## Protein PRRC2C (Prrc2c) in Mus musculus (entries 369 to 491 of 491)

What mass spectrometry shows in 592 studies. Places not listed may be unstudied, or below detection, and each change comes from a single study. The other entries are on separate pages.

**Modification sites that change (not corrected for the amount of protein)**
- S102 phosphorylation (Q3TLH4): mouse Ba/F3 pro-B cells expressing JAK2; EPO vs untreated, wild-type JAK2: 1.9-fold higher (n=4)
- S102 phosphorylation (Q3TLH4): mouse Ba/F3 pro-B cells expressing JAK2 V617F; MEK inhibitor vs DMSO: 2.3-fold lower (n=4)
- S102 phosphorylation (Q3TLH4): mouse Ba/F3 cells expressing FLT3-ITD with the insertion in the juxtamembrane domain; quizartinib (24 h) vs untreated: 5.3-fold lower (n=4)
- S102 phosphorylation (Q3TLH4): mouse Ba/F3 cells expressing FLT3-ITD with the insertion in the tyrosine kinase domain; quizartinib (24 h) vs untreated: 4.1-fold lower (n=4)
- S102 phosphorylation (Q3TLH4): mouse embryonic stem cells (E14TG2a) differentiated towards epiblast-like cells; 30 min of epiblast-like cell induction vs untreated: 3.8-fold higher (n=4)
- S102 phosphorylation (Q3TLH4): mouse embryonic stem cells (E14TG2a) differentiated towards epiblast-like cells; 1 h of epiblast-like cell induction vs untreated: 5.4-fold higher (n=4)
- S102 phosphorylation (Q3TLH4): hippocampus of adult male C57BL/6N mice; pilocarpine-induced status epilepticus vs mock treatment, both 4 h after, diazepam given to both: 1.9-fold higher (n=4)
- S102 phosphorylation (Q3TLH4): mouse NIH3T3 cell clones stably expressing human Erk1; BVD-523 vs no inhibitor, wild-type Erk1, day 3: 4.3-fold lower (n=3)
- S102 phosphorylation (Q3TLH4): mouse NIH3T3 cell clones stably expressing human Erk1; BVD-523 vs no inhibitor, Erk1 R84S, day 3: 2.9-fold lower (n=3)
- S102 phosphorylation (Q3TLH4): mouse NMuMG mammary epithelial cells stably expressing the indicated construct; Fgfr2 lacking exon 18 overexpression vs GFP: 2.6-fold higher (n=4)
- S102 phosphorylation (Q3TLH4): mouse NMuMG mammary epithelial cells stably expressing the indicated construct; Fgfr2 lacking exon 18 vs full-length Fgfr2: 2.2-fold higher (n=4)
- S102 phosphorylation (Q3TLH4): mouse NMuMG mammary epithelial cells stably expressing the indicated construct; Fgfr2 lacking exon 18 fused to Bicc1 vs full-length Fgfr2 fused to Bicc1: 1.5-fold higher (n=3)
- S1051 phosphorylation (Q3TLH4): mouse Ba/F3 pro-B cells expressing JAK2; JAK2 V617F vs wild-type JAK2, both untreated: 2.5-fold higher (n=4)
- S1051 phosphorylation (Q3TLH4): mouse Ba/F3 pro-B cells expressing JAK2 V617F; MEK inhibitor vs DMSO: 4.5-fold lower (n=4)
- S1051 phosphorylation (Q3TLH4): mouse embryonic stem cells (E14TG2a) differentiated towards epiblast-like cells; 1 h of epiblast-like cell induction vs untreated: 3.2-fold higher (n=4)
- S1051 phosphorylation (Q3TLH4): mouse embryonic stem cells (E14TG2a) differentiated towards epiblast-like cells; 72 h of epiblast-like cell induction vs untreated: 1.8-fold higher (n=4)
- S1051 phosphorylation (Q3TLH4): hippocampus of adult male C57BL/6N mice; pilocarpine-induced status epilepticus vs mock treatment, both 4 h after, diazepam given to both: 2.4-fold higher (n=4)
- S1051 phosphorylation (Q3TLH4): hippocampus of adult male C57BL/6N mice; pilocarpine-induced status epilepticus vs mock treatment, both 24 h after, diazepam given to both: 1.5-fold higher (n=4)
- S1137 phosphorylation (Q3TLH4): cultured hippocampal neurons from mouse embryos (DIV21); high KCl (56 mM, 5 min) vs low KCl (5.6 mM, 5 min): 1.8-fold higher (n=4)
- S1215 phosphorylation (Q3TLH4): cultured hippocampal neurons from mouse embryos (DIV21); high KCl (56 mM, 5 min) vs low KCl (5.6 mM, 5 min): 1.9-fold higher (n=4)
- S1217 phosphorylation (UID71917): mouse IB10 embryonic stem cells; 0.1 Gy X-rays vs unirradiated, 24 h after irradiation: 1.6-fold lower (n=6)
- S1219 phosphorylation (Q3TLH4): mouse embryonic fibroblast lysate immobilized on beads, on-bead in vitro kinase assay; wild-type ULK1 vs kinase-dead ULK1: 4.6-fold higher (n=3)
- S1219 phosphorylation (Q3TLH4): quiescent primary lung fibroblasts from mice, grown to confluence in culture; 450 mOsm/l medium vs 350 mOsm/l control, both at 37 °C: 1.4-fold higher (n=2)
- S1219 phosphorylation (Q3TLH4): mouse NIH3T3 cell clones stably expressing human Erk1; day 3 vs day 1 after plating, Erk1 R84S: 4.4-fold higher (n=3)
- S1221 phosphorylation (Q3TLH4): ULK1/ULK2 double knockout mouse embryonic fibroblasts; HBSS starvation (1 h) vs fed DMEM, in ULK1-re-expressing cells: 1.6-fold higher (n=5)
- S1221 phosphorylation (Q3TLH4): quiescent primary lung fibroblasts from mice, grown to confluence in culture; 450 mOsm/l medium vs 350 mOsm/l control, both at 37 °C: 1.3-fold higher (n=2)
- S1222 phosphorylation (Q3TLH4): mouse Ba/F3 pro-B cells expressing JAK2; EPO vs untreated, wild-type JAK2: 2.6-fold higher (n=4)
- S1222 phosphorylation (Q3TLH4): ULK1/ULK2 double knockout mouse embryonic fibroblasts; HBSS starvation (1 h) vs fed DMEM, in ULK1-re-expressing cells: 1.9-fold higher (n=5)
- S1222 phosphorylation (Q3TLH4): quiescent primary lung fibroblasts from mice, grown to confluence in culture; 450 mOsm/l medium vs 350 mOsm/l control, both at 37 °C: 1.5-fold higher (n=2)
- S1222 phosphorylation (Q3TLH4): mouse NIH3T3 cell clones stably expressing human Erk1; day 3 vs day 1 after plating, Erk1 R84H: 3.6-fold higher (n=3)
- S1222 phosphorylation (Q3TLH4): mouse NMuMG mammary epithelial cells stably expressing the indicated construct; Fgfr2 lacking exon 18 overexpression vs GFP: 17-fold higher (n=4)
- S1236 phosphorylation (Q3TLH4): Erk1-knockout, Erk2-null mouse embryonic stem cells expressing analogue-sensitive Erk2 Q103A and inducible cRAF-ErT2; 4OHT induction of cRAF-ErT2 (2 h) vs non-induced, both with DMSO: 1.5-fold higher (n=3)
- S1242 phosphorylation (Q3TLH4): mouse NIH3T3 cell clones stably expressing human Erk1; day 3 vs day 1 after plating, Erk1 R84H: 3.3-fold higher (n=3)
- S1242 phosphorylation (Q3TLH4): mouse NIH3T3 cell clones stably expressing human Erk1; BVD-523 vs no inhibitor, Erk1 R84S, day 3: 10-fold higher (n=3)
- S1516 phosphorylation (Q3TLH4): mouse 3T3-L1 adipocytes differentiated in culture; dexamethasone vs untreated, both insulin-stimulated: 1.9-fold higher (n=4)
- S1516 phosphorylation (Q3TLH4): mouse 3T3-L1 adipocytes differentiated in culture; dexamethasone vs untreated, both unstimulated: 1.8-fold higher (n=4)
- S1516 phosphorylation (Q3TLH4): cultured hippocampal neurons from mouse embryos (DIV21); high KCl (56 mM, 5 min) vs low KCl (5.6 mM, 5 min): 2-fold lower (n=4)
- S1516 phosphorylation (Q3TLH4): mouse NIH3T3 cell clones stably expressing human Erk1; day 3 vs day 1 after plating, Erk1 R84H: 13-fold lower (n=3)
- S1517 phosphorylation (Q3TLH4): cortex of 4-6 week-old mice; TrkC D240A;D242A knock-in vs wild type: 1.3-fold higher (n=4)
- S1517 phosphorylation (Q3TLH4): cultured hippocampal neurons from mouse embryos (DIV21); high KCl (56 mM, 5 min) vs low KCl (5.6 mM, 5 min): 2.3-fold lower (n=4)
- S1541 phosphorylation (Q3TLH4): Erk1-knockout, Erk2-null mouse embryonic stem cells expressing analogue-sensitive Erk2 Q103A and inducible cRAF-ErT2; 4OHT induction of cRAF-ErT2 (2 h) vs non-induced, both with DMSO: 1.6-fold lower (n=3)
- S189 phosphorylation (Q3TLH4): mouse Ba/F3 pro-B cells expressing JAK2; JAK2 V617F vs wild-type JAK2, both untreated: quantified only in V617F untreated (n=4)
- S189 phosphorylation (Q3TLH4): cultured hippocampal neurons from mouse embryos (DIV21); high KCl (56 mM, 5 min) vs low KCl (5.6 mM, 5 min): 1.6-fold lower (n=4)
- S189 phosphorylation (Q3TLH4): hippocampus of adult male C57BL/6N mice; pilocarpine-induced status epilepticus vs mock treatment, both 4 h after, diazepam given to both: 1.5-fold higher (n=4)
- S1894 phosphorylation (Q3TLH4): mouse 3T3-L1 adipocytes differentiated in culture; insulin (100 nM, 10 min) vs no insulin, in control cells: 1.5-fold higher (n=6)
- S1894 phosphorylation (Q3TLH4): mouse 3T3-L1 adipocytes differentiated in culture; insulin (100 nM, 10 min) vs no insulin, in antimycin A-treated cells: 2-fold higher (n=4)
- S1894 phosphorylation (Q3TLH4): mouse 3T3-L1 adipocytes differentiated in culture; chronic insulin vs untreated, both insulin-stimulated: 2-fold lower (n=4)
- S1894 phosphorylation (Q3TLH4): mouse Ba/F3 pro-B cells expressing JAK2; ruxolitinib and EPO vs EPO alone, wild-type JAK2: 2.1-fold lower (n=4)
- S1894 phosphorylation (Q3TLH4): mouse Ba/F3 pro-B cells expressing JAK2 V617F; Ybx1 shRNA knockdown vs non-targeting shRNA: 1.6-fold lower (n=4)
- S1965 phosphorylation (Q3TLH4): mouse NMuMG mammary epithelial cells stably expressing the indicated construct; Fgfr2 lacking exon 18 overexpression vs GFP: 1.8-fold higher (n=4)
- S1965 phosphorylation (Q3TLH4): mouse NMuMG mammary epithelial cells stably expressing the indicated construct; Fgfr2 lacking exon 18 vs full-length Fgfr2: quantified only in Fgfr2-dE18 (n=4)
- S2630 phosphorylation (D3Z7M2): embryonic hearts of E13.5 mice; Dp1Tyb (three Dyrk1a copies) vs Dp1Tyb with Dyrk1a reduced to two copies: 1.5-fold higher (n=5)
- S2638 phosphorylation (Q3TLH4): mouse Ba/F3 pro-B cells expressing JAK2; ruxolitinib and EPO vs EPO alone, wild-type JAK2: 2.1-fold higher (n=4)
- S2638 phosphorylation (Q3TLH4): mouse Ba/F3 pro-B cells expressing JAK2 V617F; Ybx1 shRNA knockdown vs non-targeting shRNA: quantified only in Ybx1 knockdown (n=4)
- S2646 phosphorylation (Q3TLH4): mouse Ba/F3 pro-B cells expressing JAK2; JAK2 V617F vs wild-type JAK2, both untreated: quantified only in V617F untreated (n=4)
- S2646 phosphorylation (Q3TLH4): mouse Ba/F3 pro-B cells expressing JAK2 V617F; MEK inhibitor vs DMSO: 2-fold lower (n=4)
- S2646 phosphorylation (Q3TLH4): hippocampus of adult male C57BL/6N mice; pilocarpine-induced status epilepticus vs mock treatment, both 4 h after, diazepam given to both: 1.3-fold lower (n=4)
- S2795 phosphorylation (Q3TLH4): mouse embryonic stem cells (E14TG2a) differentiated towards epiblast-like cells; 30 min of epiblast-like cell induction vs untreated: quantified only in 30 min (n=4)
- S2795 phosphorylation (Q3TLH4): cultured hippocampal neurons from mouse embryos (DIV21); high KCl (56 mM, 5 min) vs low KCl (5.6 mM, 5 min): 2-fold higher (n=4)
- S2798 phosphorylation (Q3TLH4): mouse embryonic stem cells (E14TG2a) differentiated towards epiblast-like cells; 1 h of epiblast-like cell induction vs untreated: 4.4-fold higher (n=4)
- S290 phosphorylation (Q3TLH4): cortex of 4-6 week-old mice; TrkC D240A;D242A knock-in vs wild type: 1.6-fold higher (n=4)
- S290 phosphorylation (Q3TLH4): hippocampus of adult male C57BL/6N mice; pilocarpine-induced status epilepticus vs mock treatment, both 4 h after, diazepam given to both: 1.8-fold lower (n=4)
- S30 phosphorylation (Q3TLH4): hippocampus of 4-week-old mice; TrkC D240A;D242A knock-in vs wild type: 1.3-fold higher (n=4)
- S501 phosphorylation (Q3TLH4): quiescent primary lung fibroblasts from mice, grown to confluence in culture; 32 °C vs 37 °C, both in 350 mOsm/l medium: 1.9-fold lower (n=2)
- S610 phosphorylation (Q3TLH4): cultured hippocampal neurons from mouse embryos (DIV21); high KCl (56 mM, 5 min) vs low KCl (5.6 mM, 5 min): 1.5-fold higher (n=4)
- S610 phosphorylation (Q3TLH4): hippocampus of adult male C57BL/6N mice; pilocarpine-induced status epilepticus vs mock treatment, both 4 h after, diazepam given to both: 1.4-fold lower (n=4)
- S610 phosphorylation (Q3TLH4): quiescent primary lung fibroblasts from mice, grown to confluence in culture; 450 mOsm/l medium vs 350 mOsm/l control, both at 37 °C: 1.5-fold higher (n=2)
- S613 phosphorylation (Q3TLH4): hippocampus of adult male C57BL/6N mice; pilocarpine-induced status epilepticus vs mock treatment, both 4 h after, diazepam given to both: 2.4-fold higher (n=4)
- S613 phosphorylation (Q3TLH4): quiescent primary lung fibroblasts from mice, grown to confluence in culture; 450 mOsm/l medium vs 350 mOsm/l control, both at 37 °C: 1.3-fold higher (n=2)
- S755 phosphorylation (Q3TLH4): mouse Ba/F3 pro-B cells expressing JAK2; JAK2 V617F vs wild-type JAK2, both untreated: 2.5-fold higher (n=4)
- S755 phosphorylation (Q3TLH4): mouse Ba/F3 cells expressing FLT3-ITD with the insertion in the juxtamembrane domain; quizartinib (24 h) vs untreated: 1.9-fold lower (n=4)
- S755 phosphorylation (Q3TLH4): ULK1/ULK2 double knockout mouse embryonic fibroblasts; HBSS starvation (1 h) vs fed DMEM, in ULK1-re-expressing cells: 1.7-fold lower (n=5)
- S755 phosphorylation (Q3TLH4): mouse NMuMG mammary epithelial cells stably expressing the indicated construct; Fgfr2 lacking exon 18 overexpression vs GFP: 1.7-fold higher (n=4)
- S841 phosphorylation (Q3TLH4): cultured hippocampal neurons from mouse embryos (DIV21); high KCl (56 mM, 5 min) vs low KCl (5.6 mM, 5 min): 1.7-fold higher (n=4)
- S853 phosphorylation (Q3TLH4): mouse 3T3-L1 adipocytes differentiated in culture; chronic insulin vs untreated, both insulin-stimulated: 1.6-fold higher (n=4)
- S853 phosphorylation (Q3TLH4): mouse 3T3-L1 adipocytes differentiated in culture; antimycin A vs untreated, both insulin-stimulated: 1.5-fold higher (n=4)
- S853 phosphorylation (Q3TLH4): mouse Ba/F3 pro-B cells expressing JAK2; EPO vs untreated, wild-type JAK2: 1.8-fold higher (n=4)
- S853 phosphorylation (Q3TLH4): mouse Ba/F3 cells expressing FLT3-ITD with the insertion in the juxtamembrane domain; quizartinib (24 h) vs untreated: 1.7-fold lower (n=4)
- S853 phosphorylation (Q3TLH4): ULK1/ULK2 double knockout mouse embryonic fibroblasts; human ULK1 re-expression vs vector control, both starved in HBSS: 2.7-fold higher (n=5)
- S882 phosphorylation (Q3TLH4): Erk1-knockout, Erk2-null mouse embryonic stem cells expressing analogue-sensitive Erk2 Q103A and inducible cRAF-ErT2; 4OHT induction of cRAF-ErT2 (2 h) vs non-induced, both with DMSO: 2-fold higher (n=3)
- S882 phosphorylation (Q3TLH4): Erk1-knockout, Erk2-null mouse embryonic stem cells expressing analogue-sensitive Erk2 Q103A and inducible cRAF-ErT2; 1-NM-PP1 vs DMSO pretreatment, both with 4OHT induction: 2.1-fold lower (n=3)
- S899 phosphorylation (Q3TLH4): mouse Ba/F3 pro-B cells expressing JAK2 V617F; MEK inhibitor vs DMSO: 2.1-fold higher (n=4)
- S899 phosphorylation (Q3TLH4): ULK1/ULK2 double knockout mouse embryonic fibroblasts; HBSS starvation (1 h) vs fed DMEM, in ULK1-re-expressing cells: 1.5-fold higher (n=5)
- S899 phosphorylation (Q3TLH4): Erk1-knockout, Erk2-null mouse embryonic stem cells expressing analogue-sensitive Erk2 Q103A and inducible cRAF-ErT2; 4OHT induction of cRAF-ErT2 (2 h) vs non-induced, both with DMSO: 5.8-fold higher (n=3)
- S899 phosphorylation (Q3TLH4): Erk1-knockout, Erk2-null mouse embryonic stem cells expressing analogue-sensitive Erk2 Q103A and inducible cRAF-ErT2; 1-NM-PP1 vs DMSO pretreatment, both with 4OHT induction: 4.7-fold lower (n=3)
- S899 phosphorylation (Q3TLH4): liver of mice; long-acting glucagon analogue vs vehicle, chow diet: 3.3-fold higher (n=4)
- S899 phosphorylation (Q3TLH4): mouse NIH3T3 cell clones stably expressing human Erk1; BVD-523 vs no inhibitor, Erk1 R84S, day 3: 2.2-fold lower (n=3)
- S901 phosphorylation (Q3TLH4): mouse Ba/F3 pro-B cells expressing JAK2; JAK2 V617F vs wild-type JAK2, both untreated: 44-fold lower (n=4)
- S901 phosphorylation (Q3TLH4): Erk1-knockout, Erk2-null mouse embryonic stem cells expressing analogue-sensitive Erk2 Q103A and inducible cRAF-ErT2; 1-NM-PP1 vs DMSO pretreatment, both with 4OHT induction: 1.6-fold lower (n=3)
- S901 phosphorylation (Q3TLH4): liver of mice; long-acting glucagon analogue vs vehicle, chow diet: 1.7-fold higher (n=4)
- S901 phosphorylation (Q3TLH4): mouse NMuMG mammary epithelial cells stably expressing the indicated construct; Fgfr2 lacking exon 18 vs full-length Fgfr2: 8.3-fold higher (n=4)
- S904 phosphorylation (Q3TLH4): 3T3-L1 adipocytes differentiated in culture from fibroblasts; insulin stimulation vs no insulin, both untreated: 6.4-fold higher (n=4)
- S904 phosphorylation (Q3TLH4): mouse 3T3-L1 adipocytes differentiated in culture; insulin (100 nM, 10 min) vs no insulin, in control cells: 510-fold higher (n=6)
- S904 phosphorylation (Q3TLH4): cortex of 4-6 week-old mice; TrkC D240A;D242A knock-in vs wild type: 1.7-fold lower (n=4)
- S904 phosphorylation (Q3TLH4): ULK1/ULK2 double knockout mouse embryonic fibroblasts; HBSS starvation (1 h) vs fed DMEM, in ULK1-re-expressing cells: 4.3-fold lower (n=5)
- S904 phosphorylation (Q3TLH4): Erk1-knockout, Erk2-null mouse embryonic stem cells expressing analogue-sensitive Erk2 Q103A and inducible cRAF-ErT2; 1-NM-PP1 vs DMSO pretreatment, both with 4OHT induction: 1.7-fold lower (n=3)
- S904 phosphorylation (Q3TLH4): hippocampus of adult male C57BL/6N mice; pilocarpine-induced status epilepticus vs mock treatment, both 4 h after, diazepam given to both: 1.3-fold higher (n=4)
- S904 phosphorylation (Q3TLH4): mouse NMuMG mammary epithelial cells stably expressing the indicated construct; Fgfr2 lacking exon 18 overexpression vs GFP: 2.7-fold higher (n=4)
- S904 phosphorylation (Q3TLH4): mouse NMuMG mammary epithelial cells stably expressing the indicated construct; Fgfr2 lacking exon 18 vs full-length Fgfr2: 2.9-fold higher (n=4)
- S904 phosphorylation (Q3TLH4): mouse NMuMG mammary epithelial cells stably expressing the indicated construct; Fgfr2 lacking exon 18 fused to Bicc1 vs full-length Fgfr2 fused to Bicc1: 2.1-fold higher (n=3)
- S964 phosphorylation (Q3TLH4): cortex of 4-6 week-old mice; TrkC D240A;D242A knock-in vs wild type: 1.4-fold higher (n=4)
- T1217 phosphorylation (Q3TLH4): mouse 3T3-L1 adipocytes differentiated in culture; insulin (100 nM, 10 min) vs no insulin, in dexamethasone-treated cells: 2.5-fold lower (n=4)
- T1217 phosphorylation (Q3TLH4): mouse Ba/F3 cells expressing FLT3-ITD with the insertion in the juxtamembrane domain; quizartinib (24 h) vs untreated: 8-fold lower (n=4)
- T1238 phosphorylation (Q3TLH4): mouse Ba/F3 pro-B cells expressing JAK2 V617F; Ybx1 shRNA knockdown vs non-targeting shRNA: 1.7-fold higher (n=4)
- T1238 phosphorylation (Q3TLH4): mouse NIH3T3 cell clones stably expressing human Erk1; day 3 vs day 1 after plating, Erk1 R84H: 5.9-fold higher (n=3)
- T1238 phosphorylation (Q3TLH4): mouse NIH3T3 cell clones stably expressing human Erk1; BVD-523 vs no inhibitor, Erk1 R84S, day 3: 3.2-fold higher (n=3)
- T1240 phosphorylation (Q3TLH4): mouse NIH3T3 cell clones stably expressing human Erk1; day 3 vs day 1 after plating, Erk1 R84H: 5-fold higher (n=3)
- T1240 phosphorylation (Q3TLH4): mouse NIH3T3 cell clones stably expressing human Erk1; BVD-523 vs no inhibitor, Erk1 R84S, day 3: 3.1-fold higher (n=3)
- T2625 phosphorylation (Q3TLH4): 3T3-L1 adipocytes differentiated in culture from fibroblasts; BCNU and auranofin (2 h) vs untreated, both stimulated with insulin: 1.7-fold lower (n=4)
- T2625 phosphorylation (Q3TLH4): mouse 3T3-L1 adipocytes differentiated in culture; chronic insulin vs untreated, both insulin-stimulated: 1.9-fold higher (n=4)
- T2625 phosphorylation (Q3TLH4): mouse Ba/F3 pro-B cells expressing JAK2; EPO vs untreated, wild-type JAK2: 5.5-fold lower (n=4)
- T2625 phosphorylation (Q3TLH4): mouse Ba/F3 pro-B cells expressing JAK2; ruxolitinib and EPO vs EPO alone, wild-type JAK2: 5.6-fold higher (n=4)
- T2625 phosphorylation (Q3TLH4): mouse embryonic stem cells (E14TG2a) differentiated towards epiblast-like cells; 72 h of epiblast-like cell induction vs untreated: quantified only in 0 min (n=4)
- T2625 phosphorylation (Q3TLH4): mouse embryonic stem cells grown in SILAC medium; etoposide (0.5 µM, 4 h) vs untreated: 2.4-fold lower (n=2)
- T2625 phosphorylation (Q3TLH4): cultured hippocampal neurons from mouse embryos (DIV21); high KCl (56 mM, 5 min) vs low KCl (5.6 mM, 5 min): 1.9-fold lower (n=4)
- T2625 phosphorylation (Q3TLH4): hippocampus of 4-week-old mice; TrkC D240A;D242A knock-in vs wild type: 1.3-fold higher (n=4)
- T2625 phosphorylation (Q3TLH4): mouse NIH3T3 cell clones stably expressing human Erk1; day 3 vs day 1 after plating, Erk1 R84H: 2.8-fold lower (n=3)
- T2625 phosphorylation (Q3TLH4): mouse NIH3T3 cell clones stably expressing human Erk1; BVD-523 vs no inhibitor, Erk1 R84S, day 3: 2-fold lower (n=3)
- T2634 phosphorylation (Q3TLH4): cultured hippocampal neurons from mouse embryos (DIV21); high KCl (56 mM, 5 min) vs low KCl (5.6 mM, 5 min): 2.3-fold lower (n=4)
- T2634 phosphorylation (Q3TLH4): mouse NIH3T3 cell clones stably expressing human Erk1; day 3 vs day 1 after plating, Erk1 R84H: 3.6-fold lower (n=3)
- T2634 phosphorylation (Q3TLH4): mouse NIH3T3 cell clones stably expressing human Erk1; BVD-523 vs no inhibitor, Erk1 R84S, day 3: 2.9-fold lower (n=3)
- T358 phosphorylation (Q3TLH4): hippocampus of adult male C57BL/6N mice; pilocarpine-induced status epilepticus vs mock treatment, both 4 h after, diazepam given to both: 1.3-fold higher (n=4)
- T617 phosphorylation (Q3TLH4): quiescent primary lung fibroblasts from mice, grown to confluence in culture; 450 mOsm/l medium vs 350 mOsm/l control, both at 37 °C: 1.6-fold higher (n=2)